**Caenorhabditis elegans aagr-2, P-type domain-containing protein [Q21750]**

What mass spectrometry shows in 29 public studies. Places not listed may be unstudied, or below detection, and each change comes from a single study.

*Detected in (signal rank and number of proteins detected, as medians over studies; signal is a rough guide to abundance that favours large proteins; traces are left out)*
• intestine	rank 310 of 2100 (1 study)
• young adult	rank 550 of 4900 (3 studies, 360 to 1200)
• whole body	rank 810 of 4700 (7 studies, 320 to 1300)
• adult worm	rank 590 of 1900 (1 study)
• larva	rank 830 of 3300 (1 study)
• whole animal	rank 1000 of 4700 (4 studies, 360 to 2200)
• whole organism	rank 1000 of 3800 (7 studies, 360 to 1400)
• whole worm	rank 980 of 1400 (1 study)
• embryo	rank 1200 of 1900 (1 study)
• dauer larva	rank 1700 of 3100 (1 study)

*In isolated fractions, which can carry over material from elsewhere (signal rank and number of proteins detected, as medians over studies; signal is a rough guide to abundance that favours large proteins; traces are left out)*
• whole-animal lysate, soluble fraction	rank 500 of 4000 (1 study)
• whole animal, insoluble fraction	rank 1100 of 3900 (1 study)

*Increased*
• adult day 10 vs adult day 1, in single whole adult Caenorhabditis elegans worms: 9.1-fold (n=10)
• adult day 5 vs adult day 1, in single whole adult Caenorhabditis elegans worms: 7-fold (n=11)
• L3 larvae (exiting dauer) vs dauer larvae, in whole daf-2(e1370) mutant Caenorhabditis elegans larvae: 6.4-fold (n=3)
• day 6 vs day 0, wild type, in insoluble protein aggregates from Caenorhabditis elegans: 1.6-fold (n=3)
• day 5 vs day 1 of adulthood, wild type, in whole adult C. elegans worms: 1.6-fold (n=4)

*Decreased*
• mobility class C vs mobility class A, in single whole aged Caenorhabditis elegans worms: 1.7-fold (n=10)
• mobility class C vs mobility class B, in single whole aged Caenorhabditis elegans worms: 1.6-fold (n=10)
• tent-5(tm3504) mutant vs wild type, in whole L4 larvae of Caenorhabditis elegans: 1.6-fold (n=8)
• Pseudomonas aeruginosa PA14 infection vs E. coli OP50 in wild-type worms, in whole adult Caenorhabditis elegans wild-type N2 worms: 3.8-fold (n=5)

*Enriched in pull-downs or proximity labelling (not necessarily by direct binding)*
• GFP-SNA-1 anti-GFP pull-down vs control beads, in immunoprecipitates from embryonic extract of Caenorhabditis elegans expressing GFP-tagged SNA-1: quantified only in SNA-1 pull-down (n=3)
• GFP-SNA-1 anti-GFP pull-down vs control beads, both from RNase A/T1-treated extract, in immunoprecipitates from RNase A/T1-treated embryonic extract of Caenorhabditis elegans expressing GFP-tagged SNA-1: quantified only in SNA-1 pull-down (n=2)

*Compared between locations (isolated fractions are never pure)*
• gonad vs intestine, single-worm tissue, in Caenorhabditis elegans: 24-fold lower (n=6)
• gonad vs intestine, tissue pooled from five worms, in Caenorhabditis elegans: 14-fold lower (n=4)
• gonad vs intestine, in Caenorhabditis elegans: 20-fold lower (n=3)